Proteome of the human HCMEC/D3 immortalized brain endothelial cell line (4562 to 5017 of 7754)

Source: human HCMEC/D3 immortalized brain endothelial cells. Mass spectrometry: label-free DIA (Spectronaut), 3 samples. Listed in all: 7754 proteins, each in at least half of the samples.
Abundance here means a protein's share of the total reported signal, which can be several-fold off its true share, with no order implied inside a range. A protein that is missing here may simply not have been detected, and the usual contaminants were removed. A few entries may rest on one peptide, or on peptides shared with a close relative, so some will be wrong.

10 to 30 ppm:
  AAGAB – Alpha- and gamma-adaptin-binding protein p34
  ABCC4 – ATP-binding cassette sub-family C member 4
  ACAD10 – Acyl-CoA dehydrogenase family member 10
  ACADSB – Short/branched chain specific acyl-CoA dehydrogenase, mitochondrial
  ACBD5 – Acyl-CoA-binding domain-containing protein 5
  ACTR5 – Actin-related protein 5
  ADARB1 – Double-stranded RNA-specific editase 1
  ADGRG1 – Adhesion G-protein coupled receptor G1
  ADGRG6 – Adhesion G-protein coupled receptor G6
  ADPGK – ADP-dependent glucokinase
  AFAP1 – Actin filament-associated protein 1
  AFTPH – Aftiphilin
  AGAP3 – Arf-GAP with GTPase, ANK repeat and PH domain-containing protein 3
  AGFG2 – Arf-GAP domain and FG repeat-containing protein 2
  AKAP17A – A-kinase anchor protein 17A
  AKT1S1 – Proline-rich AKT1 substrate 1
  ALDH16A1 – Aldehyde dehydrogenase family 16 member A1
  ALG13 – UDP-N-acetylglucosamine transferase subunit ALG13
  ALKBH5 – RNA demethylase ALKBH5
  ANAPC10 – Anaphase-promoting complex subunit 10
  ANAPC4 – Anaphase-promoting complex subunit 4
  ANKMY2 – Ankyrin repeat and MYND domain-containing protein 2
  ANKRD28 – Serine/threonine-protein phosphatase 6 regulatory ankyrin repeat subunit A
  ANKS1A – Ankyrin repeat and SAM domain-containing protein 1A
  ANO6 – Anoctamin-6
  AP1G2 – AP-1 complex subunit gamma-like 2
  AP1S2 – AP-1 complex subunit sigma-2
  AP2S1 – AP-2 complex subunit sigma
  APAF1 – Apoptotic protease-activating factor 1
  APIP – Methylthioribulose-1-phosphate dehydratase
  APOL3 – Apolipoprotein L3
  APPL2 – DCC-interacting protein 13-beta
  ARFIP2 – Arfaptin-2
  ARMCX3 – Armadillo repeat-containing X-linked protein 3
  ASDURF – ASNSD1 upstream open reading frame protein
  ATF7IP – Activating transcription factor 7-interacting protein 1
  ATP9B – Probable phospholipid-transporting ATPase IIB
  B3GLCT – Beta-1,3-glucosyltransferase
  BCAP29 – B-cell receptor-associated protein 29
  BCAS3 – BCAS3 microtubule associated cell migration factor
  BCL10 – B-cell lymphoma/leukemia 10
  BCL7A – B-cell CLL/lymphoma 7 protein family member A
  BCL9L – B-cell CLL/lymphoma 9-like protein
  BCOR – BCL-6 corepressor
  BLOC1S5 – Biogenesis of lysosome-related organelles complex 1 subunit 5
  BMI1 – Polycomb complex protein BMI-1
  BOLA1 – BolA-like protein 1
  BRCA1 – Breast cancer type 1 susceptibility protein
  BRCC3 – Lys-63-specific deubiquitinase BRCC36
  BUD23 – 18S rRNA (guanine-N(7))-methyltransferase
  C19orf25 – UPF0449 protein C19orf25
  C1orf198 – Uncharacterized protein C1orf198
  C8orf33 – UPF0488 protein C8orf33
  C8orf82 – UPF0598 protein C8orf82
  CAMSAP2 – Calmodulin-regulated spectrin-associated protein 2
  CASK – Peripheral plasma membrane protein CASK
  CCDC137 – Coiled-coil domain-containing protein 137
  CCDC25 – Coiled-coil domain-containing protein 25
  CCDC85B – Coiled-coil domain-containing protein 85B
  CCDC90B – Coiled-coil domain-containing protein 90B, mitochondrial
  CCNA2 – Cyclin-A2
  CD99L2 – CD99 antigen-like protein 2
  CDC26 – Anaphase-promoting complex subunit CDC26
  CDC42BPA – Serine/threonine-protein kinase MRCK alpha
  CDC42BPB – Serine/threonine-protein kinase MRCK beta
  CDC42EP4 – Cdc42 effector protein 4
  CDCA7L – Cell division cycle-associated 7-like protein
  CDK5RAP2 – CDK5 regulatory subunit-associated protein 2
  CENPP – Centromere protein P
  CENPU – Centromere protein U
  CEP41 – Centrosomal protein of 41 kDa
  CEP43 – Centrosomal protein 43
  CFAP298 – Cilia- and flagella-associated protein 298
  CHCHD2 – Coiled-coil-helix-coiled-coil-helix domain-containing protein 2
  CHD8 – Chromodomain-helicase-DNA-binding protein 8
  CHEK1 – Serine/threonine-protein kinase Chk1
  CLN5 – Bis(monoacylglycero)phosphate synthase CLN5
  CMIP – C-Maf-inducing protein
  CMSS1 – Protein CMSS1
  CNOT10 – CCR4-NOT transcription complex subunit 10
  CNOT11 – CCR4-NOT transcription complex subunit 11
  CNOT7 – CCR4-NOT transcription complex subunit 7
  COMMD8 – COMM domain-containing protein 8
  COX14 – Cytochrome c oxidase assembly protein COX14
  COX15 – Heme A synthase COX15
  COX16 – Cytochrome c oxidase assembly protein COX16 homolog, mitochondrial
  COX19 – Cytochrome c oxidase assembly protein COX19
  CRACD – Capping protein-inhibiting regulator of actin dynamics
  CRBN – Protein cereblon
  CRELD1 – Protein disulfide isomerase CRELD1
  CRELD2 – Protein disulfide isomerase CRELD2
  CRIM1 – Cysteine-rich motor neuron 1 protein
  CRTC2 – CREB-regulated transcription coactivator 2
  CSNK1G2 – Casein kinase I isoform gamma-2
  CSRP3 – Cysteine and glycine-rich protein 3
  CST3 – Cystatin-C
  CTDSPL2 – CTD small phosphatase-like protein 2
  CTSC – Dipeptidyl peptidase 1
  CYTH2 – Cytohesin-2
  D2HGDH – D-2-hydroxyglutarate dehydrogenase, mitochondrial
  DCAF11 – DDB1- and CUL4-associated factor 11
  DCBLD1 – Discoidin, CUB and LCCL domain-containing protein 1
  DCP1A – mRNA-decapping enzyme 1A
  DDA1 – DET1- and DDB1-associated protein 1
  DGLUCY – D-glutamate cyclase, mitochondrial
  DHRS1 – Dehydrogenase/reductase SDR family member 1
  DHX8 – ATP-dependent RNA helicase DHX8
  DLG5 – Disks large homolog 5
  DNASE2 – Deoxyribonuclease-2-alpha
  DNTTIP1 – Deoxynucleotidyltransferase terminal-interacting protein 1
  DPH5 – Diphthine methyl ester synthase
  DPYSL4 – Dihydropyrimidinase-related protein 4
  DSTYK – Dual serine/threonine and tyrosine protein kinase
  DUS2 – tRNA-dihydrouridine(20) synthase [NAD(P)+]-like
  DUS3L – tRNA-dihydrouridine(47) synthase [NAD(P)(+)]-like
  EARS2 – Nondiscriminating glutamyl-tRNA synthetase EARS2, mitochondrial
  EED – Polycomb protein EED
  EEF1AKMT1 – EEF1A lysine methyltransferase 1
  EHMT2 – Histone-lysine N-methyltransferase EHMT2
  EIF1AD – Probable RNA-binding protein EIF1AD
  EIF1AX – Eukaryotic translation initiation factor 1A, X-chromosomal
  EIF2B2 – Translation initiation factor eIF2B subunit beta
  EMC9 – ER membrane protein complex subunit 9
  EOGT – EGF domain-specific O-linked N-acetylglucosamine transferase
  ERCC3 – General transcription and DNA repair factor IIH helicase/translocase subunit XPB
  ERI1 – 3'-5' exoribonuclease 1
  ETS1 – Protein C-ets-1
  EVA1C – Protein eva-1 homolog C
  EXD2 – Exonuclease 3'-5' domain-containing protein 2
  EXOC6 – Exocyst complex component 6
  FADD – FAS-associated death domain protein
  FAM168A – Protein FAM168A
  FAM171A2 – Protein FAM171A2
  FAM20B – Glycosaminoglycan xylosylkinase
  FAM241B – Protein FAM241B
  FAM32A – Protein FAM32A
  FBXO22 – F-box only protein 22
  FCF1 – rRNA-processing protein FCF1 homolog
  FLAD1 – FAD synthase
  FMNL3 – Formin-like protein 3
  FN3K – Fructosamine-3-kinase
  FOSL2 – Fos-related antigen 2
  FOXJ3 – Forkhead box protein J3
  GCC1 – GRIP and coiled-coil domain-containing protein 1
  GGA2 – ADP-ribosylation factor-binding protein GGA2
  GGPS1 – Geranylgeranyl pyrophosphate synthase
  GMPR – GMP reductase 1
  GNA12 – Guanine nucleotide-binding protein subunit alpha-12
  GNG10 – Guanine nucleotide-binding protein G(I)/G(S)/G(O) subunit gamma-10
  GNL3L – Guanine nucleotide-binding protein-like 3-like protein
  GNPAT – Dihydroxyacetone phosphate acyltransferase
  GOLIM4 – Golgi integral membrane protein 4
  GOLM1 – Golgi membrane protein 1
  GPATCH11 – G patch domain-containing protein 11
  GPN1 – GPN-loop GTPase 1
  GPSM1 – G-protein-signaling modulator 1
  GREM1 – Gremlin-1
  GSTZ1 – Maleylacetoacetate isomerase
  GTPBP10 – GTP-binding protein 10
  GTPBP3 – 5-taurinomethyluridine-[tRNA] synthase subunit GTPB3, mitochondrial
  GYS1 – Glycogen [starch] synthase, muscle
  H1-1 – Histone H1.1
  HARS2 – Histidine--tRNA ligase, mitochondrial
  HDHD3 – Haloacid dehalogenase-like hydrolase domain-containing protein 3
  HS2ST1 – Heparan sulfate 2-O-sulfotransferase 1
  HSF1 – Heat shock factor protein 1
  HSPG2 – Basement membrane-specific heparan sulfate proteoglycan core protein
  ICMT – Protein-S-isoprenylcysteine O-methyltransferase
  IFRD2 – Interferon-related developmental regulator 2
  IKBKB – Inhibitor of nuclear factor kappa-B kinase subunit beta
  IL17RA – Interleukin-17 receptor A
  IL1RL1 – Interleukin-1 receptor-like 1
  INCENP – Inner centromere protein
  INPP5A – Inositol polyphosphate-5-phosphatase A
  INTS12 – Integrator complex subunit 12
  INTS4 – Integrator complex subunit 4
  INTS5 – Integrator complex subunit 5
  INTS7 – Integrator complex subunit 7
  INTS9 – Integrator complex subunit 9
  IRAK2 – Interleukin-1 receptor-associated kinase-like 2
  ITCH – E3 ubiquitin-protein ligase Itchy homolog
  ITGB5 – Integrin beta-5
  IVNS1ABP – Influenza virus NS1A-binding protein
  JMJD1C – Probable JmjC domain-containing histone demethylation protein 2C
  KAT6A – Histone acetyltransferase KAT6A
  KDM2A – Lysine-specific demethylase 2A
  KIAA1671 – Uncharacterized protein KIAA1671
  KIF13B – Kinesin-like protein KIF13B
  KIF20A – Kinesin-like protein KIF20A
  KRAS – GTPase KRas
  LAPTM4A – Lysosomal-associated transmembrane protein 4A
  LENG1 – Leukocyte receptor cluster member 1
  LEPROT – Leptin receptor gene-related protein
  LGALS3BP – Galectin-3-binding protein
  LGALS8 – Galectin-8
  LIG4 – DNA ligase 4
  LIMK2 – LIM domain kinase 2
  LIPA – Lysosomal acid lipase/cholesteryl ester hydrolase
  LPCAT4 – Lysophospholipid acyltransferase LPCAT4
  LRRC8E – Volume-regulated anion channel subunit LRRC8E
  LTN1 – E3 ubiquitin-protein ligase listerin
  MAEA – E3 ubiquitin-protein transferase MAEA
  MAN1B1 – Endoplasmic reticulum mannosyl-oligosaccharide 1,2-alpha-mannosidase
  MANBAL – Protein MANBAL
  MAP2K7 – Dual specificity mitogen-activated protein kinase kinase 7
  MAP4K3 – Mitogen-activated protein kinase kinase kinase kinase 3
  MAP4K5 – Mitogen-activated protein kinase kinase kinase kinase 5
  MCM10 – Protein MCM10 homolog
  MECP2 – Methyl-CpG-binding protein 2
  MED14 – Mediator of RNA polymerase II transcription subunit 14
  MED21 – Mediator of RNA polymerase II transcription subunit 21
  MED22 – Mediator of RNA polymerase II transcription subunit 22
  MED25 – Mediator of RNA polymerase II transcription subunit 25
  METTL14 – N(6)-adenosine-methyltransferase non-catalytic subunit METTL14
  MFGE8 – Lactadherin
  MFN2 – Mitofusin-2
  MGAT1 – Alpha-1,3-mannosyl-glycoprotein 2-beta-N-acetylglucosaminyltransferase
  MMGT1 – ER membrane protein complex subunit 5
  MON1B – Vacuolar fusion protein MON1 homolog B
  MPHOSPH6 – M-phase phosphoprotein 6
  MRM1 – rRNA methyltransferase 1, mitochondrial
  MRPL21 – Large ribosomal subunit protein bL21m
  MRPL35 – Large ribosomal subunit protein bL35m
  MRPL57 – Large ribosomal subunit protein mL63
  MRPS12 – Small ribosomal subunit protein uS12m
  MRPS26 – Small ribosomal subunit protein mS26
  MRPS33 – Small ribosomal subunit protein mS33
  MRTFB – Myocardin-related transcription factor B
  MTCH1 – Mitochondrial carrier homolog 1
  MTFR1L – Mitochondrial fission regulator 1-like
  MTMR9 – Myotubularin-related protein 9
  MTX3 – Metaxin-3
  MYO18A – Unconventional myosin-XVIIIa
  MZT2A – Mitotic-spindle organizing protein 2A
  NAA16 – N-alpha-acetyltransferase 16, NatA auxiliary subunit
  NAT14 – Probable N-acetyltransferase 14
  NBEAL2 – Neurobeachin-like protein 2
  NCS1 – Neuronal calcium sensor 1
  NDUFA3 – NADH dehydrogenase [ubiquinone] 1 alpha subcomplex subunit 3
  NF1 – Neurofibromin
  NFYC – Nuclear transcription factor Y subunit gamma
  NHSL3 – NHS-like protein 3
  NID2 – Nidogen-2
  NOL10 – Nucleolar protein 10
  NOL4L – Nucleolar protein 4-like
  NPEPL1 – Probable aminopeptidase NPEPL1
  NTAN1 – Protein N-terminal asparagine amidohydrolase
  NUDT15 – Nucleotide triphosphate diphosphatase NUDT15
  NUDT3 – Diphosphoinositol polyphosphate phosphohydrolase 1
  OASL – 2'-5'-oligoadenylate synthase-like protein
  ODC1 – Ornithine decarboxylase
  ORC3 – Origin recognition complex subunit 3
  ORC5 – Origin recognition complex subunit 5
  ORC6 – Origin recognition complex subunit 6
  OSBPL10 – Oxysterol-binding protein-related protein 10
  OSGEPL1 – tRNA N6-adenosine threonylcarbamoyltransferase, mitochondrial
  OXR1 – Oxidation resistance protein 1
  PAAF1 – Proteasomal ATPase-associated factor 1
  PAK1IP1 – p21-activated protein kinase-interacting protein 1
  PAK4 – Serine/threonine-protein kinase PAK 4
  PALMD – Palmdelphin
  PANK2 – Pantothenate kinase 2, mitochondrial
  PARP10 – Protein mono-ADP-ribosyltransferase PARP10
  PASK – PAS domain-containing serine/threonine-protein kinase
  PCCA – Propionyl-CoA carboxylase alpha chain, mitochondrial
  PDE5A – cGMP-specific 3',5'-cyclic phosphodiesterase
  PET117 – Protein PET117 homolog, mitochondrial
  PEX5 – Peroxisomal targeting signal 1 receptor
  PGPEP1 – Pyroglutamyl-peptidase 1
  PHACTR2 – Phosphatase and actin regulator 2
  PHF23 – PHD finger protein 23
  PHLDB2 – Pleckstrin homology-like domain family B member 2
  PIGBOS1 – Protein PIGBOS1
  PIK3R1 – Phosphatidylinositol 3-kinase regulatory subunit alpha
  PIMREG – Protein PIMREG
  PIR – Pirin
  PKP4 – Plakophilin-4
  PLA2G15 – Lysosomal phospholipase A and acyltransferase
  PLPP1 – Phospholipid phosphatase 1
  PMM1 – Phosphomannomutase 1
  PMS2 – Mismatch repair endonuclease PMS2
  POC1A – POC1 centriolar protein homolog A
  POGLUT1 – Protein O-glucosyltransferase 1
  POLB – DNA polymerase beta
  POLR2I – DNA-directed RNA polymerase II subunit RPB9
  POLR2K – DNA-directed RNA polymerases I, II, and III subunit RPABC4
  POLR3A – DNA-directed RNA polymerase III subunit RPC1
  POU2F1 – POU domain, class 2, transcription factor 1
  PPHLN1 – Periphilin-1
  PPIL2 – RING-type E3 ubiquitin-protein ligase PPIL2
  PPOX – Protoporphyrinogen oxidase
  PPP1R10 – Serine/threonine-protein phosphatase 1 regulatory subunit 10
  PPP1R12C – Protein phosphatase 1 regulatory subunit 12C
  PPP6R2 – Serine/threonine-protein phosphatase 6 regulatory subunit 2
  PPTC7 – Protein phosphatase PTC7 homolog
  PRKCI – Protein kinase C iota type
  PRKD2 – Serine/threonine-protein kinase D2
  PRMT3 – Protein arginine N-methyltransferase 3
  PRNP – Major prion protein
  PRP4K – Serine/threonine-protein kinase PRP4 homolog
  PSPH – Phosphoserine phosphatase
  PTPN2 – Tyrosine-protein phosphatase non-receptor type 2
  PTPN21 – Tyrosine-protein phosphatase non-receptor type 21
  PTPN9 – Tyrosine-protein phosphatase non-receptor type 9
  PUM2 – Pumilio homolog 2
  QSOX2 – Sulfhydryl oxidase 2
  QTRT2 – Queuine tRNA-ribosyltransferase accessory subunit 2
  RAB11A – Ras-related protein Rab-11A
  RAD54L – DNA repair and recombination protein RAD54-like
  RALGPS2 – Ras-specific guanine nucleotide-releasing factor RalGPS2
  RAPGEF6 – Rap guanine nucleotide exchange factor 6
  RASA3 – Ras GTPase-activating protein 3
  RASSF8 – Ras association domain-containing protein 8
  RBCK1 – RanBP-type and C3HC4-type zinc finger-containing protein 1
  RBIS – Ribosomal biogenesis factor
  RBM4B – RNA-binding protein 4B
  RBSN – Rabenosyn-5
  RELL1 – RELT-like protein 1
  RETREG2 – Reticulophagy regulator 2
  RETREG3 – Reticulophagy regulator 3
  RFX1 – MHC class II regulatory factor RFX1
  RFX5 – DNA-binding protein RFX5
  RILPL1 – RILP-like protein 1
  RIN1 – Ras and Rab interactor 1
  RING1 – E3 ubiquitin-protein ligase RING1
  RIOK1 – Serine/threonine-protein kinase RIO1
  RNF121 – E3 ubiquitin ligase RNF121
  RNF14 – E3 ubiquitin-protein ligase RNF14
  RNF149 – E3 ubiquitin-protein ligase RNF149
  RPAP2 – Putative RNA polymerase II subunit B1 CTD phosphatase RPAP2
  RPUSD3 – Mitochondrial mRNA pseudouridine synthase RPUSD3
  RRM2B – Ribonucleoside-diphosphate reductase subunit M2 B
  RTN4IP1 – NAD(P)H oxidoreductase RTN4IP1, mitochondrial
  RUFY3 – Protein RUFY3
  SACS – Sacsin
  SAXO4 – Stabilizer of axonemal microtubules 4
  SBF1 – Myotubularin-related protein 5
  SBNO1 – Protein strawberry notch homolog 1
  SCAND1 – SCAN domain-containing protein 1
  SCO2 – Protein SCO2 homolog, mitochondrial
  SCOC – Short coiled-coil protein
  SCRN3 – Secernin-3
  SDC4 – Syndecan-4
  SEC11C – Signal peptidase complex catalytic subunit SEC11C
  SECISBP2 – Selenocysteine insertion sequence-binding protein 2
  SELENOK – Selenoprotein K
  SERINC3 – Serine incorporator 3
  SESTD1 – SEC14 domain and spectrin repeat-containing protein 1
  SETD3 – Actin-histidine N-methyltransferase
  SFT2D2 – Vesicle transport protein SFT2B
  SHB – SH2 domain-containing adapter protein B
  SHKBP1 – SH3KBP1-binding protein 1
  SHPK – Sedoheptulokinase
  SIRT5 – NAD-dependent protein deacylase sirtuin-5, mitochondrial
  SIRT6 – NAD-dependent protein deacylase sirtuin-6
  SKA3 – Spindle and kinetochore-associated protein 3
  SLC12A9 – Solute carrier family 12 member 9
  SLC19A1 – Reduced folate transporter
  SLC1A4 – Neutral amino acid transporter A
  SLC20A2 – Sodium-dependent phosphate transporter 2
  SLC33A1 – Acetyl-coenzyme A transporter 1
  SLC35F6 – Solute carrier family 35 member F6
  SLC38A9 – Neutral amino acid transporter 9
  SLC4A2 – Anion exchange protein 2
  SLC4A7 – Sodium bicarbonate cotransporter 3
  SMARCAD1 – SWI/SNF-related matrix-associated actin-dependent regulator of chromatin subfamily A containing DEAD/H box 1
  SMIM12 – Small integral membrane protein 12
  SMPD4 – Sphingomyelin phosphodiesterase 4
  SPAG1 – Sperm-associated antigen 1
  SPARC – SPARC
  SPAST – Spastin
  SPEN – Msx2-interacting protein
  SPRY2 – Protein sprouty homolog 2
  SPRYD4 – SPRY domain-containing protein 4
  SREK1IP1 – Protein SREK1IP1
  SRFBP1 – Serum response factor-binding protein 1
  SRGAP1 – SLIT-ROBO Rho GTPase-activating protein 1
  SRR – Serine racemase
  STAB1 – Stabilin-1
  STAMBP – STAM-binding protein
  SYNE3 – Nesprin-3
  SYNJ2 – Synaptojanin-2
  SYNRG – Synergin gamma
  TAF10 – Transcription initiation factor TFIID subunit 10
  TAF12 – Transcription initiation factor TFIID subunit 12
  TAF5 – Transcription initiation factor TFIID subunit 5
  TAMM41 – Phosphatidate cytidylyltransferase, mitochondrial
  TASOR2 – Protein TASOR 2
  TAX1BP1 – Tax1-binding protein 1
  TBC1D8 – TBC1 domain family member 8
  TBCEL – Tubulin-specific chaperone cofactor E-like protein
  TCAF1 – TRPM8 channel-associated factor 1
  TCEAL3 – Transcription elongation factor A protein-like 3
  TCEAL4 – Transcription elongation factor A protein-like 4
  TDP1 – Tyrosyl-DNA phosphodiesterase 1
  TDRD7 – Tudor domain-containing protein 7
  TELO2 – Telomere length regulation protein TEL2 homolog
  TEP1 – Telomerase protein component 1
  TFDP1 – Transcription factor Dp-1
  THG1L – Probable tRNA(His) guanylyltransferase
  THOC5 – THO complex subunit 5
  THYN1 – Thymocyte nuclear protein 1
  TIMM29 – Mitochondrial import inner membrane translocase subunit Tim29
  TIMP2 – Metalloproteinase inhibitor 2
  TLE5 – TLE family member 5
  TMEM106B – Transmembrane protein 106B
  TMEM131 – Transmembrane protein 131
  TMEM160 – Transmembrane protein 160
  TMEM181 – Transmembrane protein 181
  TMEM237 – Transmembrane protein 237
  TMEM59 – Transmembrane protein 59
  TNFRSF1B – Tumor necrosis factor receptor superfamily member 1B
  TNIP1 – TNFAIP3-interacting protein 1
  TPRG1L – Tumor protein p63-regulated gene 1-like protein
  TRAPPC11 – Trafficking protein particle complex subunit 11
  TRAPPC2L – Trafficking protein particle complex subunit 2-like protein
  TRAPPC6B – Trafficking protein particle complex subunit 6B
  TRIM22 – E3 ubiquitin-protein ligase TRIM22
  TRIM26 – Tripartite motif-containing protein 26
  TRIM33 – E3 ubiquitin-protein ligase TRIM33
  TRMT5 – tRNA (guanine(37)-N(1))-methyltransferase
  TSEN54 – tRNA-splicing endonuclease subunit Sen54
  TTC28 – Tetratricopeptide repeat protein 28
  TUBAL3 – Tubulin alpha chain-like 3
  TUSC3 – Dolichyl-diphosphooligosaccharide--protein glycosyltransferase subunit TUSC3
  UBR1 – E3 ubiquitin-protein ligase UBR1
  UBTD1 – Ubiquitin domain-containing protein 1
  UPF3B – Regulator of nonsense transcripts 3B
  USP13 – Ubiquitin carboxyl-terminal hydrolase 13
  USP16 – Ubiquitin carboxyl-terminal hydrolase 16
  VAMP4 – Vesicle-associated membrane protein 4
  VANGL1 – Vang-like protein 1
  VAV2 – Guanine nucleotide exchange factor VAV2
  VEPH1 – Ventricular zone-expressed PH domain-containing protein homolog 1
  VIRMA – Protein virilizer homolog
  VPS50 – Syndetin
  VTI1A – Vesicle transport through interaction with t-SNAREs homolog 1A
  VWA8 – von Willebrand factor A domain-containing protein 8
  WAC – WW domain-containing adapter protein with coiled-coil
  WARS2 – Tryptophan--tRNA ligase, mitochondrial
  WIPF2 – WAS/WASL-interacting protein family member 2
  WRAP53 – Telomerase Cajal body protein 1
  WWTR1 – WW domain-containing transcription regulator protein 1
  XIAP – E3 ubiquitin-protein ligase XIAP
  YIPF6 – Protein YIPF6
  YJU2 – Splicing factor YJU2
  ZBTB38 – Zinc finger and BTB domain-containing protein 38
  ZC3H7A – Zinc finger CCCH domain-containing protein 7A
  ZFP91 – E3 ubiquitin-protein ligase ZFP91
  ZFPL1 – Zinc finger protein-like 1
  ZFPM1 – Zinc finger protein ZFPM1
  ZFYVE19 – Abscission/NoCut checkpoint regulator
  ZFYVE26 – Zinc finger FYVE domain-containing protein 26
  ZMYM4 – Zinc finger MYM-type protein 4
  ZNF511 – Zinc finger protein 511
  ZNF827 – Zinc finger protein 827